**MACO1 (Macoilin) in Homo sapiens [Q8N5G2] (entries 1 to 156 of 312)**

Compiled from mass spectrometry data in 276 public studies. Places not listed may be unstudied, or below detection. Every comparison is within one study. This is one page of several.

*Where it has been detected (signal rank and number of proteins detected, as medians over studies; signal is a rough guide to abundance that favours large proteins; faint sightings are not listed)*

* D283 Med cells [rank 1700 of 9600 (1 study)]
* RC-K8 cells [rank 1700 of 7800 (1 study)]
* T-REx-293 cells [rank 1900 of 8900 (1 study)]
* NCI-H929 cells [rank 1900 of 8500 (1 study)]
* SEM cells [rank 2000 of 8100 (1 study)]
* iPSC-derived dopaminergic neurons [rank 2200 of 8800 (1 study)]
* OV231 cells [rank 2000 of 7200 (1 study)]
* THP-1 macrophages (Homo sapiens with Vaccinia virus) [rank 2100 of 7200 (1 study)]
* cultured breast cell line [rank 2100 of 6900 (1 study)]
* urothelial cells [rank 2300 of 7500 (1 study)]
* fibroblasts (Homo sapiens with Human betaherpesvirus 5) [rank 2200 of 6900 (1 study)]
* urothelial cells (Homo sapiens with BK polyomavirus) [rank 2300 of 7500 (1 study)]
* Flp-In T-REx 293 cells [rank 2500 of 8300 (1 study)]
* PEO1 cells [rank 2300 of 6300 (1 study)]
* Huh7 cells (Homo sapiens with Severe acute respiratory syndrome coronavirus 2) [rank 2500 of 7600 (1 study)]
* Huh7 cells (Homo sapiens with MERS coronavirus) [rank 2500 of 6900 (1 study)]
* K029A cells [rank 2500 of 6600 (1 study)]
* 293T cells (Homo sapiens with Severe acute respiratory syndrome coronavirus 2) [rank 2700 of 7600 (1 study)]
* 293T cells [rank 2700 of 7600 (1 study)]
* NCI-H1975 cells [rank 2800 of 7900 (1 study)]
* BLM cells [rank 2800 of 7700 (1 study)]
* JJN-3 cells [rank 3000 of 8400 (1 study)]
* Huh7 cells (Homo sapiens with SARS coronavirus) [rank 2600 of 6500 (1 study)]
* patient-derived tumoroids [rank 2700 of 6600 (1 study)]
* renal proximal tubular epithelial cells [rank 2900 of 7500 (1 study)]
* renal proximal tubular epithelial cells (Homo sapiens with BK polyomavirus) [rank 2900 of 7500 (1 study)]
* enteroids [rank 2800 of 6300 (1 study)]
* fibroblasts (Homo sapiens with Murine respirovirus) [rank 3000 of 7300 (1 study)]
* HaCaT cells (Homo sapiens with Human alphaherpesvirus 1) [rank 2800 of 6600 (1 study)]
* HEK293 Flp-In cells [rank 3200 of 8400 (1 study)]
* CD8+ CAR-T cells [rank 2800 of 6400 (1 study)]
* NCI-H2030 cells [rank 2800 of 6200 (1 study)]
* SK-MEL-147 cells [rank 3200 of 8000 (1 study)]
* BT-549 cells [rank 3100 of 7200 (2 studies, 1700 to 4400)]
* 1321N1 cells [rank 3700 of 11000 (1 study)]
* LPS141 cells [rank 3000 of 6600 (1 study)]
* SK-MEL-2 cells [rank 3000 of 6600 (1 study)]
* TT cells [rank 3300 of 8100 (1 study)]
* valve interstitial cells [rank 3300 of 7600 (1 study)]
* A549 cells (Homo sapiens with Simian adenovirus Y25 with Severe acute respiratory syndrome coronavirus 2) [rank 3000 of 6400 (1 study)]
* SK-BR-3 cells [rank 2900 of 5700 (2 studies, 2500 to 3200)]
* 22Rv1 cells [rank 3300 of 7300 (1 study)]
* A549 cells (Homo sapiens with Influenza A virus) [rank 3600 of 8600 (1 study)]
* MM.1S cells [rank 3500 of 8300 (1 study)]
* iPSC-derived neural cells [rank 3500 of 8300 (1 study)]
* LNCaP AI cells [rank 3300 of 6700 (1 study)]
* skin fibroblasts [rank 3400 of 7300 (2 studies, 2600 to 4300)]
* N/TERT-1 keratinocytes [rank 3300 of 6900 (1 study)]
* breast tumor [rank 2700 of 4600 (1 study)]
* OV81.2 cells [rank 3400 of 7200 (1 study)]
* NALM-6 cells [rank 3700 of 8100 (1 study)]
* RKO cells [rank 3500 of 7100 (2 studies, 3100 to 3900)]
* KBM-7 cells [rank 3600 of 7500 (1 study)]
* prefrontal cortex [rank 3800 of 8500 (1 study)]
* Merkel cell carcinoma xenograft tumor (Homo sapiens with Mus musculus) [rank 4300 of 11000 (1 study)]
* LS180 cells [rank 4400 of 11000 (1 study)]
* fibroblasts [rank 3600 of 7300 (3 studies, 3000 to 4700)]
* Calu-3 cells [rank 3600 of 7400 (1 study)]
* U937 cells [rank 3000 of 5200 (2 studies, 1800 to 4200)]
* peripheral blood mononuclear cells [rank 3400 of 6300 (1 study)]
* OVCAR-3 cells [rank 4000 of 8700 (2 studies, 2400 to 5600)]
* K562 cells [rank 3700 of 7500 (10 studies, middle half 3100 to 4100)]
* A549-ACE2 cells [rank 3400 of 6300 (1 study)]
* MRC-5 cells (Homo sapiens with Simian adenovirus Y25 with Severe acute respiratory syndrome coronavirus 2) [rank 3300 of 5900 (1 study)]
* bone marrow plasma cells [rank 3000 of 4900 (2 studies, 2500 to 3500)]
* exocrine pancreas [rank 3300 of 5800 (2 studies, 3000 to 3500)]
* testis [rank 3300 of 5700 (1 study)]
* foreskin fibroblasts [rank 3700 of 7200 (1 study)]
* UT-7 cells [rank 3300 of 5900 (1 study)]
* Ramos cells [rank 3600 of 6800 (1 study)]
* MRC-5 cells [rank 3300 of 5900 (1 study)]
* pancreatic islets [rank 3300 of 5800 (2 studies, 2400 to 4300)]
* Huh7 cells [rank 3900 of 7900 (6 studies, 2500 to 5500)]
* A549-ACE2 cells (Homo sapiens with Severe acute respiratory syndrome coronavirus 2) [rank 3500 of 6300 (1 study)]
* mesenchymal stem cells [rank 3600 of 6900 (2 studies, 3100 to 4100)]
* glioma stem cells [rank 4100 of 8500 (2 studies, 3700 to 4400)]
* THP-1 cells [rank 3500 of 6200 (4 studies, 2100 to 4300)]
* A431 cells [rank 3900 of 8000 (2 studies, 2900 to 5000)]
* ARPE-19 cells [rank 4000 of 8300 (1 study)]
* NB1 cells [rank 4000 of 8300 (2 studies, 4000 to 4100)]
* skeletal muscle [rank 3100 of 5100 (1 study)]
* VCaP cells [rank 3500 of 6300 (2 studies, 3400 to 3700)]
* neurons [rank 3400 of 5800 (1 study)]
* Calu-3 cells (Homo sapiens with Severe acute respiratory syndrome coronavirus 2) [rank 3800 of 7400 (2 studies, 3700 to 4000)]
* head and neck squamous cell carcinoma tumor [rank 4300 of 9200 (1 study)]
* LX-2 cells [rank 3800 of 7300 (2 studies, 3500 to 4200)]
* induced neurons [rank 3900 of 7600 (3 studies, 3500 to 4900)]
* SNU-423 cells [rank 3700 of 6600 (1 study)]
* AML cells [rank 3400 of 5700 (1 study)]
* LM2 cells [rank 3900 of 7400 (1 study)]
* blood outgrowth endothelial cells [rank 4200 of 8300 (1 study)]
* HT-1080 cells [rank 4200 of 8500 (2 studies, 3900 to 4500)]
* HFFF2 cells [rank 3700 of 6700 (1 study)]
* A673 cells [rank 3500 of 5900 (2 studies, 3400 to 3700)]
* embryonic stem cells [rank 4300 of 8900 (3 studies, 4000 to 5900)]
* kidney tubular epithelial cells [rank 4400 of 9200 (1 study)]
* SUM159PT cells [rank 3500 of 5600 (1 study)]
* liver [rank 3700 of 6500 (4 studies, 2500 to 4100)]
* SW620 cells [rank 4000 of 7300 (2 studies, 3900 to 4100)]
* T-ALL cells [rank 4000 of 7500 (1 study)]
* dentate gyrus [rank 3200 of 4900 (1 study)]
* MV4-11 cells [rank 4000 of 7400 (3 studies, 1600 to 5100)]
* midbrain organoids [rank 3700 of 6300 (1 study)]
* KM12 cells [rank 3800 of 6700 (1 study)]
* medulloblastoma [rank 4200 of 8200 (1 study)]
* BT-20 cells [rank 4200 of 8100 (1 study)]
* dermal fibroblasts [rank 3600 of 5900 (3 studies, 3300 to 5800)]
* KM12C cells [rank 3900 of 6800 (1 study)]
* gastric cancer cell lines [rank 4100 of 7500 (1 study)]
* CD4+ T cells [rank 4200 of 7700 (2 studies, 3800 to 4500)]
* PSN1 cells [rank 4500 of 8900 (1 study)]
* medulloblastoma tumor [rank 4300 of 8300 (1 study)]
* KYSE-270 cells [rank 4300 of 8300 (1 study)]
* GAMG cells [rank 3900 of 6600 (1 study)]
* MEL202 R625G-DEG cells [rank 4300 of 7900 (1 study)]
* prostate cancer cells [rank 4400 of 8400 (2 studies, 4000 to 4800)]
* SW1990 cells [rank 4000 of 7000 (1 study)]
* pancreatic cancer cells [rank 3800 of 6300 (1 study)]
* HMC3 cells [rank 4400 of 8100 (2 studies, 3700 to 5000)]
* DLD-1 cells [rank 4700 of 9300 (2 studies, 4500 to 4900)]
* HFFF-TERT fibroblasts (Homo sapiens with human cytomegalovirus) [rank 3700 of 5800 (1 study)]
* GP2d cells [rank 4000 of 6700 (1 study)]
* SKOV3-IP1 cells [rank 3900 of 6300 (1 study)]
* CD34+ hematopoietic stem/progenitor cells [rank 4100 of 7000 (1 study)]
* TIG-3 cells [rank 4000 of 6700 (1 study)]
* SH-SY5Y cells [rank 4700 of 9000 (6 studies, 4400 to 5100)]
* Hs 578T cells [rank 3700 of 5800 (1 study)]
* Hep3B2.1-7 cells [rank 4000 of 6600 (1 study)]
* HepG2 cells [rank 4400 of 7900 (6 studies, 3100 to 5000)]
* SK-N-BE(2) cells [rank 4300 of 7600 (1 study)]
* WM239A cells [rank 4200 of 7200 (1 study)]
* EBC-1 cells [rank 4200 of 7100 (1 study)]
* iPSC-derived astrocytes [rank 4100 of 6900 (2 studies, 3900 to 4400)]
* SU.86.86 cells [rank 4400 of 7900 (1 study)]
* double-positive cells [rank 3800 of 5800 (1 study)]
* iPSC-derived cardiomyocytes [rank 4000 of 6200 (3 studies, 3300 to 6000)]
* embryoid bodies [rank 4300 of 7200 (1 study)]
* HEK293 cells [rank 4300 of 7300 (12 studies, middle half 3500 to 4900)]
* MDA-MB-231-LM2 cells [rank 3800 of 5600 (1 study)]
* 1BR3-hTERT cells [rank 4300 of 7400 (1 study)]
* Caco-2 cells [rank 4200 of 6800 (3 studies, 2800 to 4400)]
* SK-MEL-28 cells [rank 5300 of 11000 (1 study)]
* MCF-7 cells [rank 4300 of 7000 (12 studies, middle half 3600 to 4700)]
* iPSC-derived neurons [rank 4400 of 7600 (2 studies, 4200 to 4700)]
* MCF10A cells [rank 4400 of 7400 (3 studies, 3800 to 5100)]
* metastatic pancreatic ductal adenocarcinoma tumor [rank 4300 of 7000 (1 study)]
* KCNR cells [rank 4800 of 8700 (1 study)]
* HUVEC [rank 4800 of 8900 (2 studies, 4700 to 5000)]
* MDA-MB-468 cells [rank 4200 of 6700 (3 studies, 3000 to 4500)]
* Caco-2 cells (Homo sapiens with Severe acute respiratory syndrome coronavirus 2) [rank 4400 of 7400 (1 study)]
* HEK293T cells [rank 4500 of 7500 (8 studies, middle half 2500 to 5000)]
* KM12SM cells [rank 4200 of 6700 (1 study)]
* aortic endothelial cells [rank 4800 of 8600 (1 study)]
* liver endothelial cells [rank 4800 of 8400 (1 study)]
* SaOS-2 cells [rank 4300 of 7000 (1 study)]
* AsPC-1 cells [rank 4200 of 6700 (1 study)]